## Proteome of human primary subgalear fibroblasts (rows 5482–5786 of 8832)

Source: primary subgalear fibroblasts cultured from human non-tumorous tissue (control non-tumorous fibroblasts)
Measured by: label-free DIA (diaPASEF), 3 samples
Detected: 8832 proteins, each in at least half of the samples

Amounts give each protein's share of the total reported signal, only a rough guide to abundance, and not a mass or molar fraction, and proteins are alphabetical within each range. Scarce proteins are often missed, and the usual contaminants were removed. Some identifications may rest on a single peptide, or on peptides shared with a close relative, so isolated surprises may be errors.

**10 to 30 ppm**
Gene	Protein id
AATF	Q9NY61
ABCB8	Q9NUT2
ADAMTS5	Q9UNA0
ADAT3	Q96EY9
ADCY9	O60503
ADGRA2	Q96PE1
ADGRB2	O60241
AFAP1L1	Q8TED9
ALDH5A1	P51649
ALKBH3	Q96Q83
AMFR	Q9UKV5
ANAPC5	Q9UJX4
AP4B1	Q9Y6B7
AP4E1	Q9UPM8
AP4M1	O00189
APC	P25054
APH1B	Q8WW43
ARHGEF10L	Q9HCE6
ARL10	Q8N8L6
ARL4C	P56559
ARL5A	Q9Y689
ARL6IP4	Q66PJ3
ARMCX4	Q5H9R4
ATPAF2	Q8N5M1
B4GAT1	O43505
BDKRB2	P30411
BIRC2	Q13490
BLM	P54132
BNIP3L	O60238
BRAF	P15056
BRAT1	Q6PJG6
BTN2A1	Q7KYR7
C19orf12	Q9NSK7
C1orf174	Q8IYL3
C2orf69	Q8N8R5
C4orf33	Q8N1A6
C9orf78	Q9NZ63
CAMLG	P49069
CASP7	P55210
CCDC127	Q96BQ5
CCDC97	Q96F63
CCNB3	Q8WWL7
CCNDBP1	O95273
CDKAL1	Q5VV42
CDO1	Q16878
CEP97	Q8IW35
CHPF2	Q9P2E5
CHST3	Q7LGC8
CLEC3B	P05452
CLIC3	O95833
CLSTN1	O94985
CNNM3	Q8NE01
CNOT10	Q9H9A5
CNST	Q6PJW8
CNTLN	Q9NXG0
COIL	P38432
CPEB2	Q7Z5Q1
CRLF3	Q8IUI8
CTSZ	Q9UBR2
CYP2S1	Q96SQ9
DCAF11	Q8TEB1
DCAF6	Q58WW2
DCP1B	Q8IZD4
DDHD1	Q8NEL9
DENND1A	Q8TEH3
DENND2B	P78524
DENND5A	Q6IQ26
DGUOK	Q16854
DIMT1	Q9UNQ2
DIP2C	Q9Y2E4
DMAC1	Q96GE9
DMAP1	Q9NPF5
DNAH17	Q9UFH2
DNLZ	Q5SXM8
DNMT1	P26358
DNTTIP2	Q5QJE6
DOCK6	Q96HP0
DOP1B	Q9Y3R5
DRAM2	Q6UX65
DSTYK	Q6XUX3
DTD2	Q96FN9
DUS2	Q9NX74
DYNC2I2	Q96EX3
DYNC2LI1	Q8TCX1
EEIG1	Q5T9C2
ELOA	Q14241
ELP2	Q6IA86
EMC6	Q9BV81
ENPP1	P22413
EPB41L5	Q9HCM4
EPHA5	P54756
ESS2	Q96DF8
EXOSC7	Q15024
EXTL2	Q9UBQ6
F10	P00742
FASTKD2	Q9NYY8
FAT4	Q6V0I7
FER	P16591
FOXP1	Q9H334
FRG1	Q14331
FRS2	Q8WU20
FSIP2	Q5CZC0
FZD1	Q9UP38
GALT	P07902
GATC	O43716
GCC1	Q96CN9
GDAP1	Q8TB36
GEMIN4	P57678
GEMIN7	Q9H840
GLCE	O94923
GMPR	P36959
GNB5	O14775
GNPTAB	Q3T906
GPD1L	Q8N335
GTF2A2	P52657
GTF2B	Q00403
GTF2H1	P32780
GTF2H4	Q92759
HAX1	O00165
HDAC6	Q9UBN7
HERPUD1	Q15011
HLTF	Q14527
HSD17B8	Q92506
HSPA1L	P34931
IFRD2	Q12894
IFT20	Q8IY31
IFT56	A0AVF1
IFT70A	Q86WT1
IGF2BP1	Q9NZI8
INTS13	Q9NVM9
INTS9	Q9NV88
IRAG1	Q9Y6F6
ITGA10	O75578
ITPRIP	Q8IWB1
JAG1	P78504
KANK1	Q14678
KAT2A	Q92830
KATNA1	O75449
KATNB1	Q9BVA0
KCNK6	Q9Y257
KCTD10	Q9H3F6
KIAA1671	Q9BY89
KLHL42	Q9P2K6
KPNA5	O15131
KYNU	Q16719
LHFPL6	Q9Y693
LRRC14	Q15048
LRRC20	Q8TCA0
LYRM1	O43325
MACO1	Q8N5G2
MAN2B2	Q9Y2E5
MAP3K3	Q99759
MAPK8	P45983
MAPKAP1	Q9BPZ7
MBOAT2	Q6ZWT7
MCM3AP	O60318
MCUB	Q9NWR8
MCUR1	Q96AQ8
MED1	Q15648
MED14	O60244
MED23	Q9ULK4
METTL21A	Q8WXB1
MFSD3	Q96ES6
MGAT4B	Q9UQ53
Mgu	P10746
MNAT1	P51948
MON1A	Q86VX9
MRPL43	Q8N983
MRPL48	Q96GC5
MRPS14	O60783
MTMR3	Q13615
MTRES1	Q9P0P8
NAALADL2	Q58DX5
NBEA	Q8NFP9
NDEL1	Q9GZM8
NDUFAF5	Q5TEU4
NEB	P20929
NHLRC3	Q5JS37
NID1	P14543
NLRP13	Q86W25
NPRL2	Q8WTW4
NT5DC2	Q9H857
NUDT6	P53370
OCIAD2	Q56VL3
ORC5	O43913
OSCP1	Q8WVF1
OXSM	Q9NWU1
PANK2	Q9BZ23
PAXBP1	Q9Y5B6
PCSK9	Q8NBP7
PDPK1	O15530
PEX1	O43933
PGPEP1	Q9NXJ5
PHC3	Q8NDX5
PHF23	Q9BUL5
PHKA2	P46019
PHKB	Q93100
PHYH	O14832
PI4KB	Q9UBF8
PIN4	Q9Y237
PITPNM1	O00562
PLOD2	O00469
PLXNA2	O75051
PLXNA3	P51805
PNPLA4	P41247
POGLUT2	Q6UW63
POLR2K	P53803
POMGNT1	Q8WZA1
POP7	O75817
PPP1R13L	Q8WUF5
PPP4R2	Q9NY27
PRDM2	Q13029
PRMT9	Q6P2P2
PRTFDC1	Q9NRG1
PRXL2C	Q7RTV5
PTPN14	Q15678
PTPN2	P17706
PUM2	Q8TB72
QTRT2	Q9H974
RAB43	Q86YS6
RASA3	Q14644
RBBP5	Q15291
RDH13	Q8NBN7
RDH5	Q92781
RFC1	P35251
RGL2	O15211
RHOQ	P17081
RIC1	Q4ADV7
RICTOR	Q6R327
RILP	Q96NA2
RIOK2	Q9BVS4
RNF149	Q8NC42
ROMO1	P60602
RWDD4	Q6NW29
S100A9	P06702
S1PR2	O95136
SAMD4A	Q9UPU9
SAV1	Q9H4B6
SCO1	O75880
SDC4	P31431
SEC14L1	Q92503
SERPINF1	P36955
SETD1A	O15047
SGMS1	Q86VZ5
SGMS2	Q8NHU3
SGPP1	Q9BX95
SLC12A7	Q9Y666
SLC26A2	P50443
SLC29A3	Q9BZD2
SLC39A10	Q9ULF5
SLC39A13	Q96H72
SLC8B1	Q6J4K2
SLIT3	O75094
SNX7	Q9UNH6
SPRYD3	Q8NCJ5
SRCAP	Q6ZRS2
SREK1	Q8WXA9
STAMBPL1	Q96FJ0
STK26	Q9P289
SUOX	P51687
SZT2	Q5T011
TBC1D8B	Q0IIM8
TCF4	P15884
TECPR1	Q7Z6L1
TEFM	Q96QE5
TFB2M	Q9H5Q4
TIMM29	Q9BSF4
TLCD1	Q96CP7
TLE1	Q04724
TM7SF3	Q9NS93
TMCO4	Q5TGY1
TMEM175	Q9BSA9
TMEM231	Q9H6L2
TMEM50A	O95807
TMEM50B	P56557
TNFAIP3	P21580
TNS3	Q68CZ2
TOX4	O94842
TPK1	Q9H3S4
TPPP3	Q9BW30
TRMT1	Q9NXH9
TRRAP	Q9Y4A5
TSC22D1	Q15714
TTL	Q8NG68
TTN	Q8WZ42
UBB/UBC	P0CG47
UPF3B	Q9BZI7
URB2	Q14146
USP46	P62068
UTP20	O75691
UTP6	Q9NYH9
VAV2	P52735
VIRMA	Q69YN4
VPS13D	Q5THJ4
WDR54	Q9H977
WDR70	Q9NW82
WDR74	Q6RFH5
XPO6	Q96QU8
YIPF4	Q9BSR8
ZBTB7A	O95365
ZBTB8OS	Q8IWT0
ZDHHC13	Q8IUH4
ZER1	Q7Z7L7
ZFP36L1	Q07352
ZNF292	O60281